## ROHU_011763, Actin-depolymerizing factor in Labeo rohita

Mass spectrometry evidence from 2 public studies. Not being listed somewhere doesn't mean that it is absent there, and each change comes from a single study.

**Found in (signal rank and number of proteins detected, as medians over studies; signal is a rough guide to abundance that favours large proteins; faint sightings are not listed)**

intestine  no. 62 of 2000 (1 study)
kidney  no. 98 of 820 (1 study)
kidney (Labeo rohita with Edwardsiella tarda)  no. 180 of 660 (1 study)